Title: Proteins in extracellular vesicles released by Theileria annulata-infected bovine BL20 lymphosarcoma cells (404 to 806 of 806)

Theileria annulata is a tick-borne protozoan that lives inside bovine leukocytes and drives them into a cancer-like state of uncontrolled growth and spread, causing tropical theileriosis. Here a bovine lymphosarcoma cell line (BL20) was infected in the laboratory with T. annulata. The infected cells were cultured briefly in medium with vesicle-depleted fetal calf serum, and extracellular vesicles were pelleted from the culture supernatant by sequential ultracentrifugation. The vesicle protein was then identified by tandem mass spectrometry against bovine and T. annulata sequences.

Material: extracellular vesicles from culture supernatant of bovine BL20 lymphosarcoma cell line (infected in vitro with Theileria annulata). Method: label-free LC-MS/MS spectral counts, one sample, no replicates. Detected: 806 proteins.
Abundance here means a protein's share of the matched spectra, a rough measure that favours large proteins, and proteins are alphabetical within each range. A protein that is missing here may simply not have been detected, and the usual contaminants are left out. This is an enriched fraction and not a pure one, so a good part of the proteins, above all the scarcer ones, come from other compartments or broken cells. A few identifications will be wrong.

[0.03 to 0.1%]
- ACP1 – Low molecular weight phosphotyrosine protein phosphatase: annotated in: cytoplasm
- ADAM10 – Disintegrin and metalloproteinase domain-containing protein 10: annotated in: Golgi and cell membrane
- ADAM9 – ADAM metallopeptidase domain 9
- ADAMTS13 – A disintegrin and metalloproteinase with thrombospondin motifs 13
- ADGRE5 – Adhesion G protein-coupled receptor E5: annotated in: cell membrane and secreted
- ADH5 – Alcohol dehydrogenase class-3: annotated in: cytoplasm
- ADK – Adenosine kinase
- ADSL – Adenylosuccinate lyase
- AIMP1 – Aminoacyl tRNA synthetase complex interacting multifunctional protein 1
- AK2 – Adenylate kinase 2, mitochondrial: annotated in: mitochondrion
- ANKH – ANKH protein
- ANP32A – Acidic leucine-rich nuclear phosphoprotein 32 family member A: annotated in: nucleus and cytoplasm
- AP1G1 – AP-1 complex subunit gamma
- AP2A1 – AP-2 complex subunit alpha
- AP2M1 – AP-2 complex subunit mu: annotated in: cell membrane and membrane
- APEX1 – DNA repair nuclease/redox regulator APEX1: annotated in: nucleus and nucleolus
- APOD – Apolipoprotein D: annotated in: secreted
- APOF – Apolipoprotein F
- ApoN – Ovarian and testicular apolipoprotein N
- ARF1 – ADP-ribosylation factor 1: annotated in: Golgi and synapse
- ARPC1A – Actin-related protein 2/3 complex subunit 1A: annotated in: cytoplasm and cytoskeleton
- ARPC3 – Actin-related protein 2/3 complex subunit 3: annotated in: cytoplasm and cytoskeleton
- ARPC4 – Actin-related protein 2/3 complex subunit 4: annotated in: cytoplasm and cytoskeleton
- ARPC5 – Actin-related protein 2/3 complex subunit 5: annotated in: cytoplasm and cytoskeleton
- ASRGL1 – Isoaspartyl peptidase/L-asparaginase: annotated in: cytoplasm
- ATL3 – Atlastin GTPase 3
- ATP6V1B2 – V-type proton ATPase subunit B, brain isoform: annotated in: apical cell membrane and melanosome
- ATP6V1E1 – V-type proton ATPase subunit E 1: annotated in: apical cell membrane and cytoplasmic vesicle
- ATP7A – Copper-transporting ATPase 1
- BANF1 – Barrier-to-autointegration factor: annotated in: nucleus and chromosome
- BIN1 – Myc box-dependent-interacting protein 1
- BLVRB – Flavin reductase (NADPH): annotated in: cytoplasm
- BoLA-DQA – MHC class II DQA
- BTF3 – Transcription factor BTF3
- BUB3 – Mitotic checkpoint protein BUB3: annotated in: nucleus and chromosome
- BZW1 – Basic leucine zipper and W2 domains 1
- C1S – Complement C1s subcomponent: annotated in: secreted and cell surface
- CAB39 – Calcium-binding protein 39: annotated in: cytoplasm
- CALR – Calreticulin: annotated in: endoplasmic reticulum and cytoplasm
- CAPN1 – Calpain-1 catalytic subunit: annotated in: cytoplasm and cell membrane
- CD109 – CD109 antigen
- CD151 – CD151 antigen: annotated in: cell membrane
- CD19 – CD19 molecule
- CD1D – CD1D antigen, d polypeptide
- CD244 – CD244 molecule
- CD58 – CD58 molecule
- CD63 – CD63 antigen: annotated in: cell membrane and lysosome
- CD74 – Ia antigen-associated invariant chain
- CD82 – CD82 antigen
- CD9 – CD9 antigen: annotated in: cell membrane and membrane
- CD99 – CD99 molecule
- CDC37 – Hsp90 co-chaperone Cdc37: annotated in: cytoplasm
- CDK1 – Cyclin-dependent kinase 1: annotated in: nucleus and cytoplasm
- CHMP1B – Charged multivesicular body protein 1b: annotated in: cytoplasm and cytosol
- CHMP4A – Charged multivesicular body protein 4a: annotated in: cytoplasmic vesicle membrane and late endosome membrane
- CHMP4B – CHMP4B protein
- CHP1 – Calcineurin B homologous protein 1: annotated in: nucleus and cytoplasm
- CIB1 – Calcium and integrin-binding protein 1: annotated in: membrane and cell membrane
- CNDP2 – Cytosolic non-specific dipeptidase: annotated in: cytoplasm
- COL6A1 – Collagen alpha-1(VI) chain
- COPB2 – Coatomer subunit beta': annotated in: cytoplasm and cytosol
- COPE – Coatomer subunit epsilon: annotated in: cytoplasm and Golgi
- COPG1 – Coatomer subunit gamma-1: annotated in: cytoplasm and cytosol
- CORO1C – Coronin
- COTL1 – Coactosin-like protein: annotated in: cytoplasm and cytoskeleton
- CPNE1 – Copine-1: annotated in: nucleus and cytoplasm
- CSE1L – Exportin-2: annotated in: cytoplasm and nucleus
- CSRP2 – Cysteine and glycine-rich protein 2: annotated in: nucleus
- CSTB – Cystatin-B: annotated in: cytoplasm
- CYRIB – CYFIP-related Rac1 interactor B: annotated in: membrane and mitochondrion
- DBNL – Drebrin-like protein: annotated in: cytoplasm and cytoskeleton
- DDT – D-dopachrome decarboxylase: annotated in: cytoplasm
- DDX1 – ATP-dependent RNA helicase DDX1: annotated in: nucleus and cytoplasm
- DDX17 – RNA helicase
- DDX3Y – RNA helicase
- DDX5 – Probable ATP-dependent RNA helicase DDX5
- DHX9 – ATP-dependent RNA helicase A: annotated in: nucleus and nucleoplasm
- DNAJA2 – DnaJ homolog subfamily A member 2: annotated in: membrane
- DNAJC5 – DnaJ homolog subfamily C member 5: annotated in: cytoplasm and cytosol
- DNAJC7 – DnaJ homolog subfamily C member 7
- DNM1L – Dynamin-1-like protein: annotated in: cytoplasm and cytosol
- DOCK11 – Dedicator of cytokinesis 11
- DOCK8 – Dedicator of cytokinesis 8
- DRB3*0701 – DR-beta chain MHC class II
- DYNC1I2 – Cytoplasmic dynein 1 intermediate chain 2: annotated in: cytoplasm and cytoskeleton
- EEF1B – Elongation factor 1-beta
- EIF1 – Eukaryotic translation initiation factor 1: annotated in: cytoplasm
- EIF2S2 – Eukaryotic translation initiation factor 2 subunit 2: annotated in: cytoplasm and cytosol
- EIF3B – Eukaryotic translation initiation factor 3 subunit B: annotated in: cytoplasm and stress granule
- EIF3D – Eukaryotic translation initiation factor 3 subunit D: annotated in: cytoplasm
- EIF3E – Eukaryotic translation initiation factor 3 subunit E: annotated in: cytoplasm and nucleus
- EIF3F – Eukaryotic translation initiation factor 3 subunit F
- EIF3J – Eukaryotic translation initiation factor 3 subunit J: annotated in: cytoplasm
- EIF3M – Eukaryotic translation initiation factor 3 subunit M: annotated in: cytoplasm
- EIF4A3 – Eukaryotic initiation factor 4A-III: annotated in: nucleus and cytoplasm
- EIF5 – Eukaryotic translation initiation factor 5
- EIF6 – Eukaryotic translation initiation factor 6: annotated in: cytoplasm and nucleus
- ELAVL1 – ELAV-like protein
- ELP1 – Elongator complex protein 1
- EPB41 – Protein 4.1: annotated in: nucleus and cytoplasm
- EPB41L3 – Protein 4.1
- F13B – Coagulation factor XIII B chain
- F9 – Coagulation factor IX: annotated in: secreted
- FARSB – Phenylalanine--tRNA ligase beta subunit
- FAS – Tumor necrosis factor receptor superfamily member 6: annotated in: cell membrane and membrane raft
- FBLN1 – Fibulin-1
- FKBP1A – Peptidyl-prolyl cis-trans isomerase FKBP1A: annotated in: cytoplasm and cytosol
- FLOT1 – Flotillin-1: annotated in: cell membrane and endosome
- FLOT2 – Flotillin-2: annotated in: cell membrane and membrane
- FUBP1 – Far upstream element binding protein 1
- G3BP1 – Ras GTPase-activating protein-binding protein 1: annotated in: cytoplasm and cytosol
- GALK1 – Galactokinase
- GANAB – Neutral alpha-glucosidase AB
- GAP43 – Neuromodulin: annotated in: cell membrane and cell projection
- GFPT1 – Glutamine--fructose-6-phosphate aminotransferase [isomerizing] 1
- GLO1 – Lactoylglutathione lyase
- GLOD4 – Glyoxalase domain-containing protein 4
- GMPPB – Mannose-1-phosphate guanylyltransferase catalytic subunit beta: annotated in: cytoplasm
- GMPS – GMP synthase [glutamine-hydrolyzing]
- GNB1 – Guanine nucleotide-binding protein G(I)/G(S)/G(T) subunit beta-1
- GNG5 – Guanine nucleotide-binding protein G(I)/G(S)/G(O) subunit gamma-5: annotated in: cell membrane
- GNPDA1 – Glucosamine-6-phosphate deaminase 1: annotated in: cytoplasm
- GOT1 – Aspartate aminotransferase, cytoplasmic: annotated in: cytoplasm
- GSPT1 – GSPT1 protein
- GSTM1 – Glutathione S-transferase Mu 1: annotated in: cytoplasm
- H1-3 – Histone H1.3: annotated in: nucleus and chromosome
- H1-5 – H1.5 linker histone, cluster member
- H2AZ1 – Histone H2A.Z: annotated in: nucleus and chromosome
- HARS1 – Histidine--tRNA ligase, cytoplasmic: annotated in: cytoplasm
- HDGF – Hepatoma-derived growth factor: annotated in: nucleus and cytoplasm
- HEXB – Beta-hexosaminidase
- HMGCS1 – Hydroxymethylglutaryl-CoA synthase
- HNRNPA3 – Heterogeneous nuclear ribonucleoprotein A3
- HNRNPAB – Heterogeneous nuclear ribonucleoprotein A/B
- HNRNPC – Heteroous nuclear ribonucleoprotein C
- HNRNPH1 – Heteroous nuclear ribonucleoprotein H1
- HNRNPU – Heterogeneous nuclear ribonucleoprotein U
- HPRT1 – Hypoxanthine-guanine phosphoribosyltransferase: annotated in: cytoplasm
- HSPB1 – Heat shock protein beta-1: annotated in: cytoplasm and nucleus
- IARS1 – Isoleucine--tRNA ligase, cytoplasmic
- IPO7 – Importin 7
- ISG15 – Ubiquitin-like protein ISG15: annotated in: cytoplasm and secreted
- ITGAL – Integrin alpha-L: annotated in: cell membrane
- ITGB2 – Integrin beta-2: annotated in: cell membrane and membrane raft
- KARS1 – Lysine--tRNA ligase
- KHSRP – Far upstream element-binding protein 2
- KIF23 – Kinesin-like protein
- LA-DQB – MHC cell surface glycoprotein
- LAMP1 – Lysosome-associated membrane glycoprotein 1: annotated in: lysosome and endosome membrane
- LAMP2 – Lysosome-associated membrane glycoprotein 2
- LAMTOR1 – Ragulator complex protein LAMTOR1: annotated in: lysosome and late endosome membrane
- LAMTOR2 – Ragulator complex protein LAMTOR2: annotated in: late endosome membrane and lysosome
- LAMTOR3 – Ragulator complex protein LAMTOR3: annotated in: late endosome membrane
- LAMTOR5 – Ragulator complex protein LAMTOR5: annotated in: lysosome and cytoplasm
- LAP3 – Cytosol aminopeptidase: annotated in: cytoplasm
- LARS1 – Leucine--tRNA ligase, cytoplasmic
- LASP1 – LIM and SH3 domain protein 1: annotated in: cytoplasm and cell cortex
- LCP2 – Lymphocyte cytosolic protein 2
- LIN7C – Protein lin-7 homolog C: annotated in: cell membrane and basolateral cell membrane
- LOC101904481 – Tropomyosin alpha-4 chain
- LOC132342121 – Intercellular adhesion molecule N-terminal domain-containing protein
- LOC512286 – Ig-like domain-containing protein
- LOC524236 – Histone H2A
- LRRC59 – Leucine-rich repeat-containing protein 59: annotated in: microsome membrane and endoplasmic reticulum
- LTA4H – Leukotriene A-4 hydrolase: annotated in: cytoplasm
- Lyn – Tyrosine-protein kinase
- MAP4 – Microtubule-associated protein 4: annotated in: cytoplasm and cytoskeleton
- MAP4K4 – non-specific serine/threonine protein kinase
- MASP2 – Complement C1s subcomponent
- MCM2 – DNA replication licensing factor MCM2
- MCM3 – DNA replication licensing factor MCM3: annotated in: nucleus and chromosome
- MCM6 – DNA replication licensing factor MCM6: annotated in: nucleus and chromosome
- MCM7 – DNA replication licensing factor MCM7: annotated in: nucleus and chromosome
- MIF – Macrophage migration inhibitory factor: annotated in: secreted and cytoplasm
- MMP9 – Matrix metalloproteinase-9: annotated in: secreted and extracellular space
- MPP1 – 55 kDa erythrocyte membrane protein: annotated in: cell membrane and cell projection
- MPZL1 – Myelin protein zero-like protein 1: annotated in: membrane
- MVB12A – Multivesicular body subunit 12A: annotated in: cytoplasm and cytoskeleton
- MYBBP1A – MYB binding protein 1a
- MYL9 – Myosin regulatory light polypeptide 9: annotated in: cytoplasm and cytoskeleton
- NACA – Nascent polypeptide-associated complex subunit alpha: annotated in: cytoplasm and nucleus
- NCSTN – Nicastrin
- NDRG1 – Protein NDRG1: annotated in: cytoplasm and cytosol
- NFKB1 – Nuclear factor NF-kappa-B p105 subunit
- NME1-2 – Nucleoside diphosphate kinase A 2: annotated in: cytoplasm and cell membrane
- NMRAL1 – NmrA-like family domain-containing protein 1: annotated in: cytoplasm and perinuclear region
- NPC1 – NPC intracellular cholesterol transporter 1
- NPM1 – Nucleophosmin: annotated in: nucleus and nucleolus
- NPTN – Neuroplastin
- NRAS – small monomeric GTPase
- NSDHL – Sterol-4-alpha-carboxylate 3-dehydrogenase, decarboxylating: annotated in: endoplasmic reticulum and lipid droplet
- NSFL1C – NSFL1 cofactor p47: annotated in: nucleus and Golgi
- NUDC – Nuclear migration protein nudC: annotated in: cytoplasm and cytoskeleton
- OLA1 – Obg-like ATPase 1: annotated in: cytoplasm and nucleus
- OSBP – Oxysterol-binding protein
- OTUB1 – Ubiquitin thioesterase
- P84227 – Histone H3.2: annotated in: nucleus and chromosome
- PACSIN2 – Protein kinase C and casein kinase substrate in neurons 2
- PAFAH1B1 – Platelet-activating factor acetylhydrolase IB subunit beta: annotated in: cytoplasm and cytoskeleton
- PAK2 – non-specific serine/threonine protein kinase
- PARK7 – Parkinson disease protein 7 homolog: annotated in: cell membrane and cytoplasm
- PARP1 – Poly [ADP-ribose] polymerase 1: annotated in: chromosome and nucleus
- PCOLCE – Procollagen C-endopeptidase enhancer
- PDCD5 – Programmed cell death protein 5
- PDCD6 – Programmed cell death protein 6
- PFDN6 – Prefoldin subunit 6
- PGLS – 6-phosphogluconolactonase: annotated in: cytoplasm
- PGM2 – PGM2 protein
- PHPT1 – 14 kDa phosphohistidine phosphatase: annotated in: cytoplasm
- PITPNB – Phosphatidylinositol transfer protein beta isoform: annotated in: Golgi and endoplasmic reticulum
- PLAUR – Urokinase plasminogen activator surface receptor: annotated in: cell membrane
- PLSCR3 – Phospholipid scramblase
- PLXND1 – Plexin D1
- PODXL – Podocalyxin
- PPAT – Amidophosphoribosyltransferase
- PPBP – Multifunctional fusion protein
- PPP1R18 – Protein phosphatase 1 regulatory subunit 18
- PPP2CA – Serine/threonine-protein phosphatase 2A catalytic subunit alpha isoform: annotated in: cytoplasm and nucleus
- PPP3CA – Protein phosphatase 3 catalytic subunit alpha: annotated in: cytoplasm and cell membrane
- PRDX5 – Peroxiredoxin-5, mitochondrial: annotated in: mitochondrion and cytoplasm
- PRKACB – cAMP-dependent protein kinase catalytic subunit beta: annotated in: cytoplasm and cell membrane
- PRKAR1A – cAMP-dependent protein kinase type I-alpha regulatory subunit: annotated in: cell membrane
- PRMT1 – type I protein arginine methyltransferase
- PRMT5 – Protein arginine N-methyltransferase 5: annotated in: cytoplasm and nucleus
- PROC – Vitamin K-dependent protein C: annotated in: secreted and Golgi
- PROS1 – Vitamin K-dependent protein S: annotated in: secreted
- PRPF19 – Pre-mRNA-processing factor 19: annotated in: nucleus and nucleoplasm
- PRPS2 – ribose-phosphate diphosphokinase
- PSD4 – PH and SEC7 domain-containing protein 4
- PSEN1 – Presenilin-1: annotated in: endoplasmic reticulum and Golgi
- PSMA3 – Proteasome subunit alpha type-3: annotated in: cytoplasm and nucleus
- PSMA4 – Proteasome subunit alpha type-4: annotated in: cytoplasm and nucleus
- PSMA5 – Proteasome subunit alpha type-5: annotated in: cytoplasm and nucleus
- PSMA6 – Proteasome subunit alpha type-6: annotated in: cytoplasm and nucleus
- PSMB1 – Proteasome subunit beta type-1: annotated in: cytoplasm and nucleus
- PSMB2 – Proteasome subunit beta type-2: annotated in: cytoplasm and nucleus
- PSMB4 – Proteasome subunit beta type-4: annotated in: cytoplasm and nucleus
- PSMB8 – Proteasome subunit beta type-8: annotated in: cytoplasm and nucleus
- PSMB9 – Proteasome subunit beta type-9: annotated in: cytoplasm and nucleus
- PSMC1 – 26S proteasome regulatory subunit 4
- PSMC3 – 26S proteasome regulatory subunit 6A
- PSMC4 – 26S proteasome regulatory subunit 6B: annotated in: cytoplasm and nucleus
- PSMC6 – 26S proteasome regulatory subunit 10B: annotated in: cytoplasm and nucleus
- PSMD11 – 26S proteasome non-ATPase regulatory subunit 11: annotated in: nucleus and cytoplasm
- PSMD12 – 26S proteasome non-ATPase regulatory subunit 12
- PSMD13 – 26S proteasome non-ATPase regulatory subunit 13
- PSMD4 – 26S proteasome non-ATPase regulatory subunit 4
- PSMD7 – 26S proteasome non-ATPase regulatory subunit 7
- PSMD8 – 26S proteasome non-ATPase regulatory subunit 8
- PSME1 – Proteasome activator complex subunit 1
- PSME2 – Proteasome activator complex subunit 2
- PTMA – Prothymosin alpha: annotated in: nucleus
- PTPRCAP – Protein tyrosine phosphatase receptor type C-associated protein
- PTPRJ – Receptor-type tyrosine-protein phosphatase eta
- Q32T06 – Endopin 2C
- RAB18 – Ras-related protein Rab-18: annotated in: endoplasmic reticulum and Golgi
- RAB27A – small monomeric GTPase
- RAB32 – RAB32, member RAS onco family
- RAB35 – Ras-related protein Rab-35
- RAB5B – RAB5B, member RAS onco family
- RAB6A – RAB6A, member RAS onco family
- RAB8A – Ras-related protein Rab-8A: annotated in: cell membrane and Golgi
- RAB9A – small monomeric GTPase
- RAC2 – Ras-related C3 botulinum toxin substrate 2: annotated in: cytoplasm and membrane
- RAD23B – UV excision repair protein RAD23 homolog B: annotated in: nucleus and cytoplasm
- RANBP1 – Ran-specific GTPase-activating protein
- RAP1B – Ras-related protein Rap-1b: annotated in: cell membrane and cytoplasm
- RAP2C – Ras-related protein Rap-2c: annotated in: cytoplasm and recycling endosome membrane
- RASAL3 – RAS protein activator like-3: annotated in: cytoplasm and cell cortex
- RBM3 – RNA binding motif protein 3
- RCC2 – Protein RCC2
- REEP5 – Receptor expression-enhancing protein 5: annotated in: endoplasmic reticulum and sarcoplasmic reticulum membrane
- RHAG – Ammonium transporter Rh type A: annotated in: membrane
- RPL10 – Large ribosomal subunit protein uL16: annotated in: cytoplasm
- RPL10A – Large ribosomal subunit protein uL1: annotated in: cytoplasm
- RPL12 – Large ribosomal subunit protein uL11: annotated in: cytoplasm
- RPL13 – Large ribosomal subunit protein eL13: annotated in: cytoplasm
- RPL14 – Large ribosomal subunit protein eL14: annotated in: cytoplasm
- RPL15 – Large ribosomal subunit protein eL15: annotated in: cytoplasm
- RPL18 – Large ribosomal subunit protein eL18: annotated in: cytoplasm and cytosol
- RPL18A – Large ribosomal subunit protein eL20: annotated in: cytoplasm
- RPL21 – Large ribosomal subunit protein eL21
- RPL22 – Large ribosomal subunit protein eL22
- RPL23 – Large ribosomal subunit protein uL14: annotated in: cytoplasm
- RPL26 – Large ribosomal subunit protein uL24: annotated in: cytoplasm
- RPL27 – Large ribosomal subunit protein eL27: annotated in: cytoplasm and cytosol
- RPL27A – Large ribosomal subunit protein uL15: annotated in: cytoplasm
- RPL34 – Large ribosomal subunit protein eL34
- RPL35A – Large ribosomal subunit protein eL33: annotated in: cytoplasm
- RPL37A – Large ribosomal subunit protein eL43: annotated in: cytoplasm
- RPL8 – Large ribosomal subunit protein uL2: annotated in: cytoplasm
- RPL9 – Large ribosomal subunit protein uL6: annotated in: cytoplasm
- RPLP2 – Large ribosomal subunit protein P2
- RPN1 – Dolichyl-diphosphooligosaccharide--protein glycosyltransferase subunit 1
- RPS10 – Small ribosomal subunit protein eS10: annotated in: cytoplasm and nucleus
- RPS13 – Small ribosomal subunit protein uS15: annotated in: cytoplasm and nucleus
- RPS14 – Small ribosomal subunit protein uS11
- RPS17 – Small ribosomal subunit protein eS17: annotated in: cytoplasm and nucleus
- RPS18 – Small ribosomal subunit protein uS13: annotated in: cytoplasm
- RPS19 – Small ribosomal subunit protein eS19: annotated in: cytoplasm and nucleus
- RPS23 – Small ribosomal subunit protein uS12: annotated in: cytoplasm and cytosol
- RPS25 – Small ribosomal subunit protein eS25: annotated in: cytoplasm
- RPS26 – Small ribosomal subunit protein eS26: annotated in: cytoplasm and cytosol
- RPS27 – Small ribosomal subunit protein eS27: annotated in: cytoplasm and nucleus
- RPS6 – Small ribosomal subunit protein eS6: annotated in: cytoplasm and nucleus
- RPS7 – Small ribosomal subunit protein eS7: annotated in: cytoplasm and cytoskeleton
- RRAGC – Ras-related GTP-binding protein
- RTCB – RNA-splicing ligase RtcB homolog: annotated in: nucleus and cytoplasm
- RTRAF – RNA transcription, translation and transport factor protein
- S100A11 – Protein S100
- S100A4 – Protein S100-A4: annotated in: secreted and nucleus
- SAA1 – Serum amyloid A protein: annotated in: secreted
- SAR1A – Small COPII coat GTPase SAR1A: annotated in: endoplasmic reticulum and Golgi
- SASH3 – SAM and SH3 domain-containing protein 3
- SCAMP3 – Secretory carrier-associated membrane protein 3: annotated in: membrane
- SCARB2 – Scavenger receptor class B member 2
- SEC14L1 – SEC14-like protein 1
- SEC22B – Vesicle-trafficking protein SEC22b
- SELPLG – p-selectin glycoprotein ligand 1
- SEPTIN2 – Septin-2: annotated in: cytoplasm and cytoskeleton
- SEPTIN7 – Septin-7: annotated in: cytoplasm and chromosome
- SERBP1 – SERPINE1 mRNA binding protein 1
- SERINC1 – Serine incorporator 1: annotated in: endoplasmic reticulum
- SERPINA5 – Plasma serine protease inhibitor: annotated in: secreted and extracellular space
- SET – SET nuclear proto-onco
- SFPQ – Splicing factor proline and glutamine rich
- SH3BGRL – Adapter SH3BGRL: annotated in: cytoplasm and cytosol
- SHBG – Sex hormone-binding globulin
- SLAMF7 – SLAM family member 7
- SLC12A2 – Solute carrier family 12 member 2
- SLC19A1 – Solute carrier family 19 member 1
- SLC30A1 – Solute carrier family 30 member 1
- SLC31A1 – Copper transport protein
- SLC38A2 – Sodium-coupled neutral amino acid symporter 2: annotated in: cell membrane
- SLC38A5 – Sodium-coupled neutral amino acid transporter 5: annotated in: cell membrane
- SLC39A10 – Solute carrier family 39 member 10
- SLC39A14 – Metal cation symporter ZIP14: annotated in: cell membrane and apical cell membrane
- SLC5A3 – Sodium/myo-inositol cotransporter: annotated in: apical cell membrane and basolateral cell membrane
- SLC7A5 – Solute carrier family 7 member 5
- SLC7A6 – Y+L amino acid transporter 2
- SND1 – Staphylococcal nuclease domain-containing protein 1: annotated in: cytoplasm and nucleus
- SNRPD2 – Small nuclear ribonucleoprotein Sm D2: annotated in: cytoplasm and cytosol
- SNTB2 – Beta-2-syntrophin
- SNX3 – Sorting nexin-3: annotated in: early endosome and cytoplasmic vesicle
- SOD1 – Superoxide dismutase [Cu-Zn]: annotated in: cytoplasm and nucleus
- SORD – Sorbitol dehydrogenase: annotated in: mitochondrion and cell projection
- SPNS1 – Protein spinster homolog 1: annotated in: lysosome
- SPP2 – Secreted phosphoprotein 24: annotated in: secreted
- SQSTM1 – Sequestosome 1
- SRC – Tyrosine-protein kinase
- SRI – Sorcin
- SRSF6 – Serine/arginine-rich splicing factor 6: annotated in: nucleus
- STAT1 – Signal transducer and activator of transcription
- STK26 – Serine/threonine-protein kinase 26
- STOM – Stomatin
- STRAP – Serine-threonine kinase receptor-associated protein: annotated in: cytoplasm and nucleus
- STUB1 – E3 ubiquitin-protein ligase CHIP
- STX4 – Syntaxin-4: annotated in: cell membrane and cell projection
- SUSD3 – Sushi domain containing 3
- SYNGR2 – Synaptogyrin-2: annotated in: cytoplasmic vesicle membrane and cytoplasmic vesicle
- TALDO1 – Transaldolase: annotated in: cytoplasm
- TBCA – Tubulin-specific chaperone A: annotated in: cytoplasm and cytoskeleton
- TM9SF3 – Transmembrane 9 superfamily member
- TM9SF4 – Transmembrane 9 superfamily member 4: annotated in: membrane and Golgi
- TMC8 – Transmembrane channel-like protein
- TMED10 – Transmembrane emp24 domain-containing protein 10: annotated in: endoplasmic reticulum and Golgi
- TMED9 – Transmembrane emp24 domain-containing protein 9: annotated in: endoplasmic reticulum and Golgi
- TMPO – Thymopoietin
- TNFAIP3 – Tumor necrosis factor alpha-induced protein 3
- TNIK – non-specific serine/threonine protein kinase
- TNPO1 – Transportin-1: annotated in: cytoplasm and nucleus
- TPMT – Thiopurine S-methyltransferase: annotated in: cytoplasm
- TPT1 – Translationally-controlled tumor protein: annotated in: cytoplasm
- TRPV2 – Transient receptor potential cation channel subfamily V member 2
- TSN – Translin: annotated in: cytoplasm and nucleus
- TSPAN14 – Tetraspanin
- TUBA1C – Tubulin alpha-1C chain: annotated in: cytoplasm and cytoskeleton
- TUBA4A – Tubulin alpha-4A chain: annotated in: cytoplasm and cytoskeleton
- TUBG2 – Tubulin gamma-2 chain: annotated in: cytoplasm and cytoskeleton
- TXNL1 – Thioredoxin-like protein 1
- TXNRD1 – Thioredoxin reductase 1, cytoplasmic: annotated in: cytoplasm
- UBE2L3 – Ubiquitin-conjugating enzyme E2 L3: annotated in: nucleus and cytoplasm
- UBE2N – Ubiquitin-conjugating enzyme E2 N
- UBE2V2 – Ubiquitin-conjugating enzyme E2 variant 2
- UCHL3 – Ubiquitin carboxyl-terminal hydrolase isozyme L3: annotated in: cytoplasm
- UCHL5 – Ubiquitin carboxyl-terminal hydrolase isozyme L5: annotated in: cytoplasm and nucleus
- UGP2 – UTP--glucose-1-phosphate uridylyltransferase: annotated in: cytoplasm
- ULBP15 – ULBP15
- USP14 – Ubiquitin carboxyl-terminal hydrolase 14: annotated in: cytoplasm and cell membrane
- USP5 – Ubiquitin carboxyl-terminal hydrolase
- VAMP7 – Vesicle-associated membrane protein 7: annotated in: cytoplasmic vesicle and secretory vesicle membrane
- VAPA – Vesicle-associated membrane protein-associated protein A: annotated in: endoplasmic reticulum and cell junction
- VARS1 – Valine--tRNA ligase
- VCL – Vinculin
- VPS26A – Vacuolar protein sorting-associated protein 26A: annotated in: cytoplasm and endosome membrane
- VPS29 – Vacuolar protein sorting-associated protein 29: annotated in: cytoplasm and membrane
- VPS35 – Vacuolar protein sorting-associated protein 35: annotated in: cytoplasm and membrane
- VPS4B – Vacuolar protein sorting-associated protein 4B: annotated in: late endosome membrane
- WARS1 – Tryptophan--tRNA ligase, cytoplasmic: annotated in: cytoplasm
- WDR77 – Methylosome protein WDR77: annotated in: nucleus and cytoplasm
- XPNPEP1 – Xaa-Pro aminopeptidase 1: annotated in: cytoplasm and cytosol
- YWHAG – 14-3-3 protein gamma: annotated in: cytoplasm and cytosol
- YWHAH – 14-3-3 protein eta: annotated in: cytoplasm